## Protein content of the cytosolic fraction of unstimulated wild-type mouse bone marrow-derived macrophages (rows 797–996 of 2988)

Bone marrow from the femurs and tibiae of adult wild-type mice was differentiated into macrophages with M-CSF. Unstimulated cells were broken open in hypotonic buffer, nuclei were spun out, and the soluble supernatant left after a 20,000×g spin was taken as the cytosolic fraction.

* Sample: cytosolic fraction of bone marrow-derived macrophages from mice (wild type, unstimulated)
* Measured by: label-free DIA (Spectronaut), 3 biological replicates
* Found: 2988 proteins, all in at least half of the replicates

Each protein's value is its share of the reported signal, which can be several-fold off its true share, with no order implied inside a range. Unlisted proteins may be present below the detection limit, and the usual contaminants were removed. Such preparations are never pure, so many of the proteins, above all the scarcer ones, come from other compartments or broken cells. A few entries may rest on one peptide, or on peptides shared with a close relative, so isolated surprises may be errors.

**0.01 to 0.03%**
* Actl6a Actin-like protein 6A: usual location: nucleus
* Alad Delta-aminolevulinic acid dehydratase: usual location: cytoplasm and cytosol
* Arhgap45 Rho GTPase-activating protein 45: usual location: cytoplasm and cell projection
* Arl2 ADP-ribosylation factor-like protein 2: usual location: mitochondrion and cytoplasm
* Arl3 ADP-ribosylation factor-like protein 3: usual location: Golgi and cytoplasm
* Ate1 Arginyl-tRNA--protein transferase 1: usual location: nucleus and cytoplasm
* Atg3 Ubiquitin-like-conjugating enzyme ATG3: usual location: cytoplasm
* Babam2 BRISC and BRCA1-A complex member 2: usual location: cytoplasm and nucleus
* Bag6 Large proline-rich protein BAG6: usual location: cytoplasm and cytosol
* Bles03 UPF0696 protein C11orf68 homolog
* Bola1 BolA-like protein 1: usual location: mitochondrion
* Bpnt1 3'(2'),5'-bisphosphate nucleotidase 1
* Btf3 Transcription factor BTF3: usual location: cytoplasm and nucleus
* Casp8 Caspase-8: usual location: cytoplasm and nucleus
* Ccs Copper chaperone for superoxide dismutase: usual location: cytoplasm
* Cdk2 Cyclin-dependent kinase 2: usual location: cytoplasm and cytoskeleton
* Cdk6 Cyclin-dependent kinase 6: usual location: cytoplasm and nucleus
* Cfdp1 Craniofacial development protein 1: usual location: chromosome and centromere
* Chmp3 Charged multivesicular body protein 3: usual location: cytoplasm and cytosol
* Chordc1 Cysteine and histidine-rich domain-containing protein 1
* Churc1 Protein Churchill
* Clip1 CAP-Gly domain-containing linker protein 1: usual location: cytoplasm and cytoskeleton
* Col11a1 Collagen alpha-1(XI) chain: usual location: secreted and extracellular space
* Cops5 COP9 signalosome complex subunit 5: usual location: cytoplasm and cytosol
* Cops6 COP9 signalosome complex subunit 6: usual location: cytoplasm and nucleus
* Cs Citrate synthase, mitochondrial: usual location: mitochondrion
* Ctsc Dipeptidyl peptidase 1: usual location: lysosome
* Cyria CYFIP-related Rac1 interactor A: usual location: membrane
* Dnajc8 DnaJ homolog subfamily C member 8: usual location: nucleus
* Dnm1l Dynamin-1-like protein: usual location: cytoplasm and cytosol
* Dnpep Aspartyl aminopeptidase: usual location: cytoplasm
* Dok2 Docking protein 2
* Eef1e1 Eukaryotic translation elongation factor 1 epsilon-1: usual location: cytoplasm and nucleus
* Ehd4 EH domain-containing protein 4: usual location: early endosome membrane and recycling endosome membrane
* Eif2b5 Translation initiation factor eIF2B subunit epsilon: usual location: cytoplasm and cytosol
* Eif3i Eukaryotic translation initiation factor 3 subunit I: usual location: cytoplasm
* Eif4e Eukaryotic translation initiation factor 4E: usual location: cytoplasm and p-body
* Eif5 Eukaryotic translation initiation factor 5: usual location: cytoplasm
* Erh Enhancer of rudimentary homolog: usual location: nucleus
* Ero1a ERO1-like protein alpha: usual location: endoplasmic reticulum and Golgi
* Ezr Ezrin: usual location: apical cell membrane and cell projection
* Fmnl1 Formin-like protein 1: usual location: cytoplasm and cell membrane
* Gale UDP-glucose 4-epimerase
* Gbe1 1,4-alpha-glucan-branching enzyme
* Gk Glycerol kinase: usual location: mitochondrion and nucleus
* Gmppa Mannose-1-phosphate guanylyltransferase regulatory subunit alpha: usual location: cytoplasm
* Gmpr GMP reductase 1
* Gss Glutathione synthetase
* Gsta3 Glutathione S-transferase A3: usual location: cytoplasm
* H3-5/H3c1/H3c2/… Histone H3.3C: usual location: nucleus and chromosome
* Hat1 Histone acetyltransferase type B catalytic subunit: usual location: nucleus and mitochondrion
* Hdhd2 Haloacid dehalogenase-like hydrolase domain-containing protein 2
* Hmbs Porphobilinogen deaminase: usual location: cytoplasm and cytosol
* Hnmt Histamine N-methyltransferase: usual location: cytoplasm
* Hspa9 Stress-70 protein, mitochondrial: usual location: mitochondrion and nucleus
* Irf5 Interferon regulatory factor 5: usual location: cytoplasm and nucleus
* Isg15 Ubiquitin-like protein ISG15: usual location: cytoplasm and secreted
* Lactb2 Endoribonuclease LACTB2: usual location: mitochondrion
* Lsm3 U6 snRNA-associated Sm-like protein LSm3: usual location: nucleus
* Map4 Microtubule-associated protein 4: usual location: cytoplasm and cytoskeleton
* Mms19 MMS19 nucleotide excision repair protein homolog: usual location: nucleus and cytoplasm
* Mob1a MOB kinase activator 1A
* Mospd2 Motile sperm domain-containing protein 2: usual location: endoplasmic reticulum
* Mpp1 55 kDa erythrocyte membrane protein: usual location: cell membrane and cell projection
* Mvd Diphosphomevalonate decarboxylase: usual location: cytoplasm
* Nit2 Omega-amidase NIT2: usual location: cytoplasm
* Npc2 NPC intracellular cholesterol transporter 2: usual location: secreted and endoplasmic reticulum
* Nudt14 Uridine diphosphate glucose pyrophosphatase NUDT14: usual location: cytoplasm
* Osgep tRNA N6-adenosine threonylcarbamoyltransferase: usual location: cytoplasm and nucleus
* Oxsr1 Serine/threonine-protein kinase OSR1: usual location: cytoplasm
* Pfdn1 Prefoldin subunit 1
* Pgm3 Phosphoacetylglucosamine mutase
* Pip5k1c Phosphatidylinositol 4-phosphate 5-kinase type-1 gamma: usual location: cell membrane and endomembrane system
* Pla2g4a Cytosolic phospholipase A2: usual location: cytoplasm and Golgi
* Ppm1b Protein phosphatase 1B: usual location: cytoplasm and cytosol
* Ppm1g Protein phosphatase 1G: usual location: nucleus and membrane
* Ppp4c Serine/threonine-protein phosphatase 4 catalytic subunit: usual location: cytoplasm and nucleus
* Ppp6c Serine/threonine-protein phosphatase 6 catalytic subunit: usual location: mitochondrion and cytoplasm
* Prdx4 Peroxiredoxin-4: usual location: cytoplasm and endoplasmic reticulum
* Psmd1 26S proteasome non-ATPase regulatory subunit 1
* Psmd4 26S proteasome non-ATPase regulatory subunit 4
* Rab14 Ras-related protein Rab-14: usual location: recycling endosome and early endosome membrane
* Rab8a Ras-related protein Rab-8A: usual location: cell membrane and Golgi
* Rabif Guanine nucleotide exchange factor MSS4
* Rbm8a RNA-binding protein 8A: usual location: nucleus and cytoplasm
* Rcsd1 CapZ-interacting protein
* Rheb GTP-binding protein Rheb: usual location: endomembrane system and lysosome
* Rida 2-iminobutanoate/2-iminopropanoate deaminase: usual location: cytoplasm and nucleus
* Rplp1 Large ribosomal subunit protein P1
* Rplp2 Large ribosomal subunit protein P2
* Rps13 Small ribosomal subunit protein uS15: usual location: cytoplasm and nucleus
* Rps15 Small ribosomal subunit protein uS19: usual location: cytoplasm
* Rps19 Small ribosomal subunit protein eS19: usual location: cytoplasm and nucleus
* Rps2 Small ribosomal subunit protein uS5: usual location: cytoplasm and nucleus
* Sash3 SAM and SH3 domain-containing protein 3
* Sh3gl1 Endophilin-A2: usual location: cytoplasm and early endosome membrane
* Sra1 Steroid receptor RNA activator 1: usual location: nucleus and cytoplasm
* Stk4 Serine/threonine-protein kinase 4: usual location: cytoplasm and nucleus
* Strn4 Striatin-4: usual location: cytoplasm and membrane
* Tbc1d15 TBC1 domain family member 15: usual location: cytoplasm
* Tcea1 Transcription elongation factor A protein 1: usual location: nucleus
* Thop1 Thimet oligopeptidase: usual location: cytoplasm
* Tmsb4x Thymosin beta-4: usual location: cytoplasm and cytoskeleton
* Trim28 Transcription intermediary factor 1-beta: usual location: nucleus
* Txndc12 Thioredoxin domain-containing protein 12: usual location: endoplasmic reticulum
* Ube2e3 Ubiquitin-conjugating enzyme E2 E3: usual location: nucleus and cytoplasm
* Ubl5 Ubiquitin-like protein 5: usual location: cytoplasm and nucleus
* Ufc1 Ubiquitin-fold modifier-conjugating enzyme 1
* Usp15 Ubiquitin carboxyl-terminal hydrolase 15: usual location: cytoplasm and nucleus
* Vbp1 Prefoldin subunit 3: usual location: cytoplasm and nucleus
* Vps35 Vacuolar protein sorting-associated protein 35: usual location: cytoplasm and membrane
* Wdr77 Methylosome protein WDR77: usual location: nucleus and cytoplasm
* Xiap E3 ubiquitin-protein ligase XIAP: usual location: cytoplasm and nucleus
* Xpo1 Exportin-1: usual location: cytoplasm and nucleus
* Xpot Exportin-T: usual location: nucleus and cytoplasm
* Zbtb8os Protein archease

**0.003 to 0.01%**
* Abce1 ATP-binding cassette sub-family E member 1: usual location: cytoplasm and mitochondrion
* Abraxas2 BRISC complex subunit Abraxas 2: usual location: cytoplasm and nucleus
* Aco2 Aconitate hydratase, mitochondrial: usual location: mitochondrion
* Ahcyl1 S-adenosylhomocysteine hydrolase-like protein 1: usual location: endoplasmic reticulum and cytoplasm
* Aip AH receptor-interacting protein: usual location: cytoplasm
* Ak2 Adenylate kinase 2, mitochondrial: usual location: mitochondrion
* Ampd2 AMP deaminase 2
* Asf1b Histone chaperone ASF1B: usual location: nucleus and cytoplasm
* Atp1a1 Sodium/potassium-transporting ATPase subunit alpha-1: usual location: cell membrane and basolateral cell membrane
* Atp6v1f V-type proton ATPase subunit F: usual location: cytoplasmic vesicle and secretory vesicle
* Bub3 Mitotic checkpoint protein BUB3: usual location: nucleus and chromosome
* C5ar1 C5a anaphylatoxin chemotactic receptor 1: usual location: cell membrane and cytoplasmic vesicle
* Calu Calumenin: usual location: endoplasmic reticulum and Golgi
* Carhsp1 Calcium-regulated heat stable protein 1: usual location: cytoplasm and p-body
* Casp6 Caspase-6: usual location: cytoplasm and nucleus
* Cdk1 Cyclin-dependent kinase 1: usual location: nucleus and cytoplasm
* Ciapin1 Anamorsin: usual location: cytoplasm and nucleus
* Cops8 COP9 signalosome complex subunit 8: usual location: cytoplasm and nucleus
* Csde1 Cold shock domain-containing protein E1: usual location: cytoplasm and stress granule
* Csrp1 Cysteine and glycine-rich protein 1: usual location: nucleus
* Ctc1 CST complex subunit CTC1: usual location: nucleus and chromosome
* Ctps1 CTP synthase 1: usual location: cytoplasm and cytosol
* Ddx39a ATP-dependent RNA helicase DDX39A: usual location: nucleus and cytoplasm
* Dnm2 Dynamin-2: usual location: cytoplasm and cytoskeleton
* Dync1i2 Cytoplasmic dynein 1 intermediate chain 2: usual location: cytoplasm and cytoskeleton
* Dynll1 Dynein light chain 1, cytoplasmic: usual location: cytoplasm and cytoskeleton
* Eif1 Eukaryotic translation initiation factor 1: usual location: cytoplasm
* Eif3c Eukaryotic translation initiation factor 3 subunit C: usual location: cytoplasm
* Eif3j2 Eukaryotic translation initiation factor 3 subunit J-B: usual location: cytoplasm
* Eloc Elongin-C: usual location: nucleus
* F13a1 Coagulation factor XIII A chain: usual location: cytoplasm and secreted
* Fnta Protein farnesyltransferase/geranylgeranyltransferase type-1 subunit alpha
* Gapvd1 GTPase-activating protein and VPS9 domain-containing protein 1: usual location: membrane and endosome
* Gdi1 Rab GDP dissociation inhibitor alpha: usual location: cytoplasm and Golgi
* Gipc1 PDZ domain-containing protein GIPC1: usual location: cytoplasm and membrane
* Grk2 Beta-adrenergic receptor kinase 1: usual location: cytoplasm and cell membrane
* H2az1/H2az2 Histone H2A.Z: usual location: nucleus and chromosome
* Hspd1 60 kDa heat shock protein, mitochondrial: usual location: mitochondrion
* Ipo4 Importin-4: usual location: cytoplasm and nucleus
* Khsrp Far upstream element-binding protein 2: usual location: nucleus and cytoplasm
* Kif21a Kinesin-like protein KIF21A: usual location: cytoplasm and cytoskeleton
* Klc1 Kinesin light chain 1: usual location: cell projection and growth cone
* Lrrc47 Leucine-rich repeat-containing protein 47
* Lsm8 U6 snRNA-associated Sm-like protein LSm8: usual location: nucleus
* Mapkapk2 MAP kinase-activated protein kinase 2: usual location: cytoplasm and nucleus
* Mcm2 DNA replication licensing factor MCM2: usual location: nucleus and chromosome
* Mcts1 Malignant T-cell-amplified sequence 1: usual location: cytoplasm
* Myh14 Myosin-14
* Myo1c Unconventional myosin-Ic: usual location: cytoplasm and nucleus
* Myo1f Unconventional myosin-If
* Nadk NAD kinase
* Necap1 Adaptin ear-binding coat-associated protein 1: usual location: cytoplasmic vesicle and clathrin-coated vesicle membrane
* Nt5dc1 5'-nucleotidase domain-containing protein 1
* Ntan1 Protein N-terminal asparagine amidohydrolase: usual location: cytoplasm
* Nucks1 Nuclear ubiquitous casein and cyclin-dependent kinase substrate 1: usual location: nucleus and chromosome
* Nudt2 Bis(5'-nucleosyl)-tetraphosphatase [asymmetrical]
* Ovca2 Esterase OVCA2
* Pacsin2 Protein kinase C and casein kinase substrate in neurons protein 2: usual location: cytoplasm and cytoskeleton
* Pcyt2 Ethanolamine-phosphate cytidylyltransferase
* Pdia4 Protein disulfide-isomerase A4: usual location: endoplasmic reticulum and melanosome
* Pdxdc1 Pyridoxal-dependent decarboxylase domain-containing protein 1
* Pfdn5 Prefoldin subunit 5: usual location: nucleus
* Pgam2 Phosphoglycerate mutase 2
* Pgm2l1 Glucose 1,6-bisphosphate synthase: usual location: cytoplasm and cytosol
* Pkn1 Serine/threonine-protein kinase N1: usual location: cytoplasm and nucleus
* Ppp1cb Serine/threonine-protein phosphatase PP1-beta catalytic subunit: usual location: cytoplasm and nucleus
* Prps1 Ribose-phosphate pyrophosphokinase 1
* Prrc1 Protein PRRC1: usual location: Golgi and cytoplasm
* Psmg1 Proteasome assembly chaperone 1: usual location: cytoplasm and endoplasmic reticulum
* Ptgr2 Prostaglandin reductase 2: usual location: cytoplasm
* Ptpn18 Tyrosine-protein phosphatase non-receptor type 18: usual location: nucleus and cytoplasm
* Q91V76 Ester hydrolase C11orf54 homolog: usual location: nucleus and cytoplasm
* Rab8b Ras-related protein Rab-8B: usual location: cell membrane and cytoplasmic vesicle
* Rassf4 Ras association domain-containing protein 4
* Rps7 Small ribosomal subunit protein eS7: usual location: cytoplasm and cytoskeleton
* Stk38 Serine/threonine-protein kinase 38: usual location: nucleus and cytoplasm
* Tent4b Terminal nucleotidyltransferase 4B: usual location: nucleus and nucleolus
* Tom1 Target of Myb1 membrane trafficking protein: usual location: cytoplasm and endosome membrane
* Trmt112 Multifunctional methyltransferase subunit TRM112-like protein: usual location: nucleus and nucleoplasm
* Uba6 Ubiquitin-like modifier-activating enzyme 6
* Ube2b Ubiquitin-conjugating enzyme E2 B: usual location: cell membrane and nucleus
* Ube3a Ubiquitin-protein ligase E3A: usual location: cytoplasm and nucleus
* Vps26a Vacuolar protein sorting-associated protein 26A: usual location: cytoplasm and endosome membrane
* Wbp2 WW domain-binding protein 2: usual location: cytoplasm and nucleus